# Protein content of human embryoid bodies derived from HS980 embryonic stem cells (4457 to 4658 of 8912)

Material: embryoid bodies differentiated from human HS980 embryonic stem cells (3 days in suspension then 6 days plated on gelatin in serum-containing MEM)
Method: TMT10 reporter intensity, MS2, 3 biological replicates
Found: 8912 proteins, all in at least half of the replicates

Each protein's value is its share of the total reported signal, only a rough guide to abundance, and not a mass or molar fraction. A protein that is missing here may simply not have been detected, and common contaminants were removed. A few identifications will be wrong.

PTGR2 [Q8N8N7]; 43 ppm
IMPA2 [O14732]; 43 ppm
TOR1A [O14656]; 43 ppm
RPS29 [P62273]; 43 ppm
SPG21 [Q9NZD8]; 43 ppm
CRYBG2 [Q8N1P7]; 43 ppm
VAMP5 [O95183]; 43 ppm
PLPP3 [O14495]; 43 ppm
MGST1 [P10620]; 43 ppm
KHDC4 [Q7Z7F0]; 43 ppm
MRS2 [Q9HD23]; 43 ppm
ACBD6 [Q9BR61]; 43 ppm
GRAMD2B [Q96HH9]; 43 ppm
TRABD [Q9H4I3]; 43 ppm
AK4 [P27144]; 43 ppm
ARL1 [P40616]; 43 ppm
RARS2 [Q5T160]; 43 ppm
CAMK2G [Q5SWX3]; 43 ppm
DNAJC19 [Q96DA6]; 43 ppm
ZNG1B/ZNG1E/ZNG1C [Q8IUF1]; 43 ppm
DDX31 [Q9H8H2]; 43 ppm
KAT8 [Q9H7Z6]; 43 ppm
CDCA7L [Q96GN5]; 43 ppm
UTP3 [Q9NQZ2]; 43 ppm
GSTT2B/GSTT2 [P0CG30]; 43 ppm
BIN3 [Q9NQY0]; 43 ppm
BCAS3 [Q9H6U6]; 43 ppm
WASF1 [Q92558]; 43 ppm
IRS1 [P35568]; 43 ppm
AXL [P30530]; 43 ppm
PSMF1 [Q92530]; 42 ppm
CCDC59 [Q9P031]; 42 ppm
VTI1A [Q96AJ9]; 42 ppm
CD46 [P15529]; 42 ppm
KHNYN [O15037]; 42 ppm
ETFDH [Q16134]; 42 ppm
ATP6V1F [Q16864]; 42 ppm
OARD1 [Q9Y530]; 42 ppm
GBP1 [P32455]; 42 ppm
WDR74 [Q6RFH5]; 42 ppm
SELENOF [O60613]; 42 ppm
TIMP2 [P16035]; 42 ppm
GABARAPL2 [P60520]; 42 ppm
BRAT1 [Q6PJG6]; 42 ppm
RAB29 [O14966]; 42 ppm
GTF2H4 [Q92759]; 42 ppm
VPS37B [Q9H9H4]; 42 ppm
SOX15 [O60248]; 42 ppm
SFRP1 [Q8N474]; 42 ppm
EMC7 [Q9NPA0]; 42 ppm
CDC26 [Q8NHZ8]; 42 ppm
MTMR14 [Q8NCE2]; 42 ppm
EXTL2 [Q9UBQ6]; 42 ppm
RAB17 [Q9H0T7]; 42 ppm
DCP1A [Q9NPI6]; 42 ppm
CFAP298 [P57076]; 42 ppm
TFB1M [Q8WVM0]; 42 ppm
CENPV [Q7Z7K6]; 42 ppm
PON2 [Q15165]; 42 ppm
PDZRN3 [Q9UPQ7]; 42 ppm
SAMD1 [Q6SPF0]; 42 ppm
LRIF1 [Q5T3J3]; 42 ppm
METTL18 [O95568]; 42 ppm
TDRD7 [Q8NHU6]; 42 ppm
COX7A2L [O14548]; 42 ppm
SDF2 [Q99470]; 42 ppm
ZNF22 [P17026]; 42 ppm
MRPL48 [Q96GC5]; 42 ppm
SLC25A12 [O75746]; 42 ppm
DHODH [Q02127]; 42 ppm
PPP1R2/PPP1R2B [P41236]; 42 ppm
INTS10 [Q9NVR2]; 42 ppm
RNF130 [Q86XS8]; 42 ppm
GNPAT [O15228]; 42 ppm
MSRA [Q9UJ68]; 42 ppm
KLHL9 [Q9P2J3]; 42 ppm
PPP4R3B [Q5MIZ7]; 42 ppm
QTRT1 [Q9BXR0]; 42 ppm
ST14 [Q9Y5Y6]; 41 ppm
POLD2 [P49005]; 41 ppm
ITGB6 [P18564]; 41 ppm
RHBDF1 [Q96CC6]; 41 ppm
NUP42 [O15504]; 41 ppm
SEC61G [P60059]; 41 ppm
EED [O75530]; 41 ppm
VEZT [Q9HBM0]; 41 ppm
IFT81 [Q8WYA0]; 41 ppm
NIPSNAP3A [Q9UFN0]; 41 ppm
MRRF [Q96E11]; 41 ppm
MRTFA [Q969V6]; 41 ppm
SLC19A1 [P41440]; 41 ppm
HMGXB4 [Q9UGU5]; 41 ppm
THADA [Q6YHU6]; 41 ppm
UBL5 [Q9BZL1]; 41 ppm
SLC35A1 [P78382]; 41 ppm
MELK [Q14680]; 41 ppm
DNM3 [Q9UQ16]; 41 ppm
TMEM263 [Q8WUH6]; 41 ppm
AVEN [Q9NQS1]; 41 ppm
COMMD7 [Q86VX2]; 41 ppm
MAEA [Q7L5Y9]; 41 ppm
SGTB [Q96EQ0]; 41 ppm
WASHC3 [Q9Y3C0]; 41 ppm
CDIPT [O14735]; 41 ppm
RANBP9 [Q96S59]; 41 ppm
PHKA1 [P46020]; 41 ppm
TIMM9 [Q9Y5J7]; 41 ppm
RPAIN [Q86UA6]; 41 ppm
UBE2D3 [P61077]; 41 ppm
TARBP2 [Q15633]; 41 ppm
DUSP23 [Q9BVJ7]; 41 ppm
WDCP [Q9H6R7]; 41 ppm
NHSL3 [Q9P206]; 41 ppm
ELOVL5 [Q9NYP7]; 41 ppm
WDFY3 [Q8IZQ1]; 41 ppm
HTRA1 [Q92743]; 41 ppm
SELENOS [Q9BQE4]; 41 ppm
GGA3 [Q9NZ52]; 41 ppm
MORC3 [Q14149]; 41 ppm
SIRT5 [Q9NXA8]; 41 ppm
WWP2 [O00308]; 41 ppm
NGLY1 [Q96IV0]; 41 ppm
CDCP1 [Q9H5V8]; 41 ppm
COASY [Q13057]; 41 ppm
MRPL40 [Q9NQ50]; 41 ppm
CXorf38 [Q8TB03]; 41 ppm
UBE2Q1 [Q7Z7E8]; 41 ppm
SSH1 [Q8WYL5]; 41 ppm
MIS18A [Q9NYP9]; 41 ppm
POU2F1 [P14859]; 41 ppm
SASH1 [O94885]; 41 ppm
IMPDH1 [P20839]; 40 ppm
DNAJC17 [Q9NVM6]; 40 ppm
PMVK [Q15126]; 40 ppm
TTC12 [Q9H892]; 40 ppm
SNRNP27 [Q8WVK2]; 40 ppm
GLTP [Q9NZD2]; 40 ppm
USE1 [Q9NZ43]; 40 ppm
UBE2S [Q16763]; 40 ppm
LSM3 [P62310]; 40 ppm
C2CD5 [Q86YS7]; 40 ppm
LAMTOR1 [Q6IAA8]; 40 ppm
ANXA9 [O76027]; 40 ppm
JUND [P17535]; 40 ppm
MFGE8 [Q08431]; 40 ppm
ASAP2 [O43150]; 40 ppm
PLCH1 [Q4KWH8]; 40 ppm
GRN [P28799]; 40 ppm
UBQLN2 [Q9UHD9]; 40 ppm
DAGLB [Q8NCG7]; 40 ppm
ITM2C [Q9NQX7]; 40 ppm
FAS [P25445]; 40 ppm
S100A16 [Q96FQ6]; 40 ppm
DPH6 [Q7L8W6]; 40 ppm
SIN3B [O75182]; 40 ppm
MXRA7 [P84157]; 40 ppm
PIEZO1 [Q92508]; 40 ppm
RAB20 [Q9NX57]; 40 ppm
GINS4 [Q9BRT9]; 40 ppm
CDH5 [P33151]; 40 ppm
TACO1 [Q9BSH4]; 40 ppm
TAF3 [Q5VWG9]; 40 ppm
DDRGK1 [Q96HY6]; 40 ppm
ATP5F1D [P30049]; 40 ppm
NHERF2 [Q15599]; 40 ppm
QRSL1 [Q9H0R6]; 40 ppm
HELZ2 [Q9BYK8]; 40 ppm
MAP2K7 [O14733]; 40 ppm
RPAP2 [Q8IXW5]; 40 ppm
POLG [P54098]; 40 ppm
PDK1 [Q15118]; 40 ppm
UBE2R2 [Q712K3]; 40 ppm
RBM15B [Q8NDT2]; 40 ppm
PCBD1 [P61457]; 40 ppm
GALM [Q96C23]; 40 ppm
PDCD2L [Q9BRP1]; 40 ppm
UBAP1 [Q9NZ09]; 40 ppm
SETD1A [O15047]; 39 ppm
JAK1 [P23458]; 39 ppm
LACTB2 [Q53H82]; 39 ppm
ADPGK [Q9BRR6]; 39 ppm
COMMD4 [Q9H0A8]; 39 ppm
WWC2 [Q6AWC2]; 39 ppm
LONP2 [Q86WA8]; 39 ppm
TIMM23/TIMM23B [O14925]; 39 ppm
MRPL52 [Q86TS9]; 39 ppm
UIMC1 [Q96RL1]; 39 ppm
AP4E1 [Q9UPM8]; 39 ppm
RBIS [Q8N0T1]; 39 ppm
MRPL4 [Q9BYD3]; 39 ppm
SMG7 [Q92540]; 39 ppm
SPRYD4 [Q8WW59]; 39 ppm
RNF126 [Q9BV68]; 39 ppm
NDUFA5 [Q16718]; 39 ppm
TAF7 [Q15545]; 39 ppm
SYNPO [Q8N3V7]; 39 ppm
TMA7/TMA7B [Q9Y2S6]; 39 ppm
HMG20A [Q9NP66]; 39 ppm
DNAH3 [Q8TD57]; 39 ppm
CASP2 [P42575]; 39 ppm
NME3 [Q13232]; 39 ppm
SMYD2 [Q9NRG4]; 39 ppm